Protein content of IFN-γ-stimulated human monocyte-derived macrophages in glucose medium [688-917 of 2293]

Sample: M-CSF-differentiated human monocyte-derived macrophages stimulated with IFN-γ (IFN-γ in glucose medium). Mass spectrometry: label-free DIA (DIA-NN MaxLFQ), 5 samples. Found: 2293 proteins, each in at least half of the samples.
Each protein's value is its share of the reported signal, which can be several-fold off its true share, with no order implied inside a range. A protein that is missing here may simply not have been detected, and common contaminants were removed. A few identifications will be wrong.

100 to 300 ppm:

| gene | protein |
| --- | --- |
| ACAA1 | 3-ketoacyl-CoA thiolase, peroxisomal |
| ACOT1 | Acyl-coenzyme A thioesterase 1 |
| ACOX1 | Peroxisomal acyl-coenzyme A oxidase 1 |
| ACTN4 | Alpha-actinin-4 |
| ADAR | Double-stranded RNA-specific adenosine deaminase |
| ADGRE5 | Adhesion G protein-coupled receptor E5 |
| AIMP1 | Aminoacyl tRNA synthase complex-interacting multifunctional protein 1 |
| ALDH4A1 | Delta-1-pyrroline-5-carboxylate dehydrogenase, mitochondrial |
| ANKRD22 | Ankyrin repeat domain-containing protein 22 |
| AP1B1 | AP-1 complex subunit beta-1 |
| AP2M1 | AP-2 complex subunit mu |
| APEX1 | DNA repair nuclease/redox regulator APEX1 |
| APOL3 | Apolipoprotein L3 |
| ARCN1 | Coatomer subunit delta |
| ARHGEF1 | Rho guanine nucleotide exchange factor 1 |
| ARL8B | ADP-ribosylation factor-like protein 8B |
| ARSA | Arylsulfatase A |
| ASPH | Aspartyl/asparaginyl beta-hydroxylase |
| ATAD3A | ATPase family AAA domain-containing protein 3A |
| ATIC | Bifunctional purine biosynthesis protein ATIC |
| ATL3 | Atlastin-3 |
| ATP1B3 | Sodium/potassium-transporting ATPase subunit beta-3 |
| ATP2B1 | Plasma membrane calcium-transporting ATPase 1 |
| B4GAT1 | Beta-1,4-glucuronyltransferase 1 |
| BHMT2 | S-methylmethionine--homocysteine S-methyltransferase BHMT2 |
| BLVRB | Flavin reductase (NADPH) |
| BPHL | Serine hydrolase BPHL |
| BRK1 | Protein BRICK1 |
| CAND1 | Cullin-associated NEDD8-dissociated protein 1 |
| CASP1 | Caspase-1 |
| CCDC47 | PAT complex subunit CCDC47 |
| CCT3 | T-complex protein 1 subunit gamma |
| CCT4 | T-complex protein 1 subunit delta |
| CCT6A | T-complex protein 1 subunit zeta |
| CD36 | Platelet glycoprotein 4 |
| CD38 | ADP-ribosyl cyclase/cyclic ADP-ribose hydrolase 1 |
| CD47 | Leukocyte surface antigen CD47 |
| CDA | Cytidine deaminase |
| CEBPB | CCAAT/enhancer-binding protein beta |
| CHID1 | Chitinase domain-containing protein 1 |
| CHMP4B | Charged multivesicular body protein 4b |
| CISD1 | CDGSH iron-sulfur domain-containing protein 1 |
| CLEC11A | C-type lectin domain family 11 member A |
| CLEC4M/CD209 | C-type lectin domain family 4 member M |
| CLN5 | Bis(monoacylglycero)phosphate synthase CLN5 |
| CNP | 2',3'-cyclic-nucleotide 3'-phosphodiesterase |
| COPB2 | Coatomer subunit beta' |
| CORO7 | Coronin-7 |
| CP | Ceruloplasmin |
| CPN1 | Carboxypeptidase N catalytic chain |
| CPT1A | Carnitine O-palmitoyltransferase 1, liver isoform |
| CPT2 | Carnitine O-palmitoyltransferase 2, mitochondrial |
| CSNK2A1/CSNK2A3 | Casein kinase II subunit alpha |
| CSTB | Cystatin-B |
| CTSL | Procathepsin L |
| CYC1 | Cytochrome c1, heme protein, mitochondrial |
| CYP27A1 | Sterol 26-hydroxylase, mitochondrial |
| DARS1 | Aspartate--tRNA ligase, cytoplasmic |
| DARS2 | Aspartate--tRNA ligase, mitochondrial |
| DDX1 | ATP-dependent RNA helicase DDX1 |
| DDX39B | Spliceosome RNA helicase DDX39B |
| DDX3X | ATP-dependent RNA helicase DDX3X |
| DHCR7 | 7-dehydrocholesterol reductase |
| DIABLO | Diablo IAP-binding mitochondrial protein |
| DKK3 | Dickkopf-related protein 3 |
| DNAJC10 | DnaJ homolog subfamily C member 10 |
| DNAJC3 | DnaJ homolog subfamily C member 3 |
| DNM2 | Dynamin-2 |
| EFTUD2 | 116 kDa U5 small nuclear ribonucleoprotein component |
| EIF2S1 | Eukaryotic translation initiation factor 2 subunit 1 |
| EIF2S2 | Eukaryotic translation initiation factor 2 subunit 2 |
| EIF3A | Eukaryotic translation initiation factor 3 subunit A |
| EIF4H | Eukaryotic translation initiation factor 4H |
| ELOC | Elongin-C |
| EMC1 | ER membrane protein complex subunit 1 |
| EMD | Emerin |
| ENPP2 | Autotaxin |
| EPRS1 | Bifunctional glutamate/proline--tRNA ligase |
| ERO1A | ERO1-like protein alpha |
| FAH | Fumarylacetoacetase |
| FASN | Fatty acid synthase |
| FCER1G | High affinity immunoglobulin epsilon receptor subunit gamma |
| FERMT3 | Fermitin family homolog 3 |
| FKBP1A | Peptidyl-prolyl cis-trans isomerase FKBP1A |
| FMNL1 | Formin-like protein 1 |
| GALK1 | Galactokinase |
| GCDH | Glutaryl-CoA dehydrogenase, mitochondrial |
| GET3 | ATPase GET3 |
| GIMAP5 | GTPase IMAP family member 5 |
| GK | Glycerol kinase |
| GLB1 | Beta-galactosidase |
| GLG1 | Golgi apparatus protein 1 |
| GLO1 | Lactoylglutathione lyase |
| GNPDA1 | Glucosamine-6-phosphate deaminase 1 |
| HIBADH | 3-hydroxyisobutyrate dehydrogenase, mitochondrial |
| HMGB1 | High mobility group protein B1 |
| HNRNPA1 | Heterogeneous nuclear ribonucleoprotein A1 |
| HNRNPH1 | Heterogeneous nuclear ribonucleoprotein H |
| HNRNPL | Heterogeneous nuclear ribonucleoprotein L |
| HNRNPR | Heterogeneous nuclear ribonucleoprotein R |
| HNRNPUL1 | Heterogeneous nuclear ribonucleoprotein U-like protein 1 |
| HSDL2 | Hydroxysteroid dehydrogenase-like protein 2 |
| ICAM1 | Intercellular adhesion molecule 1 |
| ICAM3 | Intercellular adhesion molecule 3 |
| IDO1 | Indoleamine 2,3-dioxygenase 1 |
| IL1RAP | Interleukin-1 receptor accessory protein |
| IMPDH2 | Inosine-5'-monophosphate dehydrogenase 2 |
| IQGAP2 | Ras GTPase-activating-like protein IQGAP2 |
| ISOC2 | Isochorismatase domain-containing protein 2 |
| ITGAM | Integrin alpha-M |
| KARS1 | Lysine--tRNA ligase |
| LAMTOR3 | Ragulator complex protein LAMTOR3 |
| LBR | Delta(14)-sterol reductase LBR |
| LGALS9 | Galectin-9 |
| LMAN2 | Vesicular integral-membrane protein VIP36 |
| LPCAT2 | Lysophosphatidylcholine acyltransferase 2 |
| LRRC59 | Leucine-rich repeat-containing protein 59 |
| LTBP4 | Latent-transforming growth factor beta-binding protein 4 |
| LYPLA1 | Acyl-protein thioesterase 1 |
| LYPLA2 | Acyl-protein thioesterase 2 |
| MAP2K1 | Dual specificity mitogen-activated protein kinase kinase 1 |
| MAPK14 | Mitogen-activated protein kinase 14 |
| MCM3 | DNA replication licensing factor MCM3 |
| MCU | Calcium uniporter protein, mitochondrial |
| MMP14 | Matrix metalloproteinase-14 |
| MOB1B/MOB1A | MOB kinase activator 1B |
| MPEG1 | Macrophage-expressed gene 1 protein |
| MRPS2 | Small ribosomal subunit protein uS2m |
| MYO5A | Unconventional myosin-Va |
| NCF4 | Neutrophil cytosol factor 4 |
| NDUFA2 | NADH dehydrogenase [ubiquinone] 1 alpha subcomplex subunit 2 |
| NDUFB1 | NADH dehydrogenase [ubiquinone] 1 beta subcomplex subunit 1 |
| NDUFB10 | NADH dehydrogenase [ubiquinone] 1 beta subcomplex subunit 10 |
| NDUFB8 | NADH dehydrogenase [ubiquinone] 1 beta subcomplex subunit 8, mitochondrial |
| NME1 | Nucleoside diphosphate kinase A |
| NOMO1 | BOS complex subunit NOMO1 |
| NPM1 | Nucleophosmin |
| NRP2 | Neuropilin-2 |
| OCIAD1 | OCIA domain-containing protein 1 |
| P2RX7 | P2X purinoceptor 7 |
| PA2G4 | Proliferation-associated protein 2G4 |
| PABPC1 | Polyadenylate-binding protein 1 |
| PCBP2 | Poly(rC)-binding protein 2 |
| PCCB | Propionyl-CoA carboxylase beta chain, mitochondrial |
| PCOLCE | Procollagen C-endopeptidase enhancer 1 |
| PDCD6IP | Programmed cell death 6-interacting protein |
| PDP1 | [Pyruvate dehydrogenase [acetyl-transferring]]-phosphatase 1, mitochondrial |
| PFDN2 | Prefoldin subunit 2 |
| PLA2G15 | Lysosomal phospholipase A and acyltransferase |
| PLAUR | Urokinase plasminogen activator surface receptor |
| PPA1 | Inorganic pyrophosphatase |
| PPP1CB | Serine/threonine-protein phosphatase PP1-beta catalytic subunit |
| PPT1 | Palmitoyl-protein thioesterase 1 |
| PREB | Guanine nucleotide-exchange factor SEC12 |
| PSMA2 | Proteasome subunit alpha type-2 |
| PSMA7 | Proteasome subunit alpha type-7 |
| PSMB9 | Proteasome subunit beta type-9 |
| PSMC2 | 26S proteasome regulatory subunit 7 |
| PSMC6 | 26S proteasome regulatory subunit 10B |
| PSMD11 | 26S proteasome non-ATPase regulatory subunit 11 |
| PSMD4 | 26S proteasome non-ATPase regulatory subunit 4 |
| QKI | KH domain-containing RNA-binding protein QKI |
| RAB2A | Ras-related protein Rab-2A |
| RAB31 | Ras-related protein Rab-31 |
| RAE1 | mRNA export factor RAE1 |
| RANBP1 | Ran-specific GTPase-activating protein |
| RARS1 | Arginine--tRNA ligase, cytoplasmic |
| RENBP | N-acylglucosamine 2-epimerase |
| RNASE6 | Ribonuclease K6 |
| RNF213 | E3 ubiquitin-protein ligase RNF213 |
| RNPS1 | RNA-binding protein with serine-rich domain 1 |
| RP2 | Protein XRP2 |
| RPL22 | Large ribosomal subunit protein eL22 |
| RPL26 | Large ribosomal subunit protein uL24 |
| RPL30 | Large ribosomal subunit protein eL30 |
| RPL36 | Large ribosomal subunit protein eL36 |
| RPL4 | Large ribosomal subunit protein uL4 |
| RPS13 | Small ribosomal subunit protein uS15 |
| RPS16 | Small ribosomal subunit protein uS9 |
| RPS28 | Small ribosomal subunit protein eS28 |
| RTCB | RNA-splicing ligase RtcB homolog |
| SAMM50 | Sorting and assembly machinery component 50 homolog |
| SAP18 | Histone deacetylase complex subunit SAP18 |
| SCAMP3 | Secretory carrier-associated membrane protein 3 |
| SCPEP1 | Retinoid-inducible serine carboxypeptidase |
| SDHB | Succinate dehydrogenase [ubiquinone] iron-sulfur subunit, mitochondrial |
| SEPTIN7 | Septin-7 |
| SERPINH1 | Serpin H1 |
| SF3B2 | Splicing factor 3B subunit 2 |
| SFXN1 | Sideroflexin-1 |
| SIPA1 | Signal-induced proliferation-associated protein 1 |
| SLC25A11 | Mitochondrial 2-oxoglutarate/malate carrier protein |
| SLC25A13 | Electrogenic aspartate/glutamate antiporter SLC25A13, mitochondrial |
| SLC25A5 | ADP/ATP translocase 2 |
| SLC35A4 | SLC35A4 upstream open reading frame protein |
| SNAP29 | Synaptosomal-associated protein 29 |
| SNRNP200 | U5 small nuclear ribonucleoprotein 200 kDa helicase |
| SON | Protein SON |
| SPCS3 | Signal peptidase complex subunit 3 |
| SPON1 | Spondin-1 |
| SQSTM1 | Sequestosome-1 |
| SRSF2 | Serine/arginine-rich splicing factor 2 |
| STING1 | Stimulator of interferon genes protein |
| STIP1 | Stress-induced-phosphoprotein 1 |
| STT3B | Dolichyl-diphosphooligosaccharide--protein glycosyltransferase subunit STT3B |
| STX11 | Syntaxin-11 |
| STX4 | Syntaxin-4 |
| SUMO1 | Small ubiquitin-related modifier 1 |
| SUN2 | SUN domain-containing protein 2 |
| TBCA | Tubulin-specific chaperone A |
| TBXAS1 | Thromboxane-A synthase |
| TGFBR3 | Transforming growth factor beta receptor type 3 |
| TIMM44 | Mitochondrial import inner membrane translocase subunit TIM44 |
| TLR8 | Toll-like receptor 8 |
| TMED9 | Transmembrane emp24 domain-containing protein 9 |
| TMEM109 | Voltage-gated monoatomic cation channel TMEM109 |
| TMEM205 | Transmembrane protein 205 |
| TMOD3 | Tropomodulin-3 |
| TNFAIP2 | Tumor necrosis factor alpha-induced protein 2 |
| TOR4A | Torsin-4A |
| TPT1 | Translationally-controlled tumor protein |
| TST | Thiosulfate sulfurtransferase |
| TWF2 | Twinfilin-2 |
| UBA1 | Ubiquitin-like modifier-activating enzyme 1 |
| UFL1 | E3 UFM1-protein ligase 1 |
| USP5 | Ubiquitin carboxyl-terminal hydrolase 5 |
| VASP | Vasodilator-stimulated phosphoprotein |
| VPS4B | Vacuolar protein sorting-associated protein 4B |
| XPNPEP1 | Xaa-Pro aminopeptidase 1 |
| ZYX | Zyxin |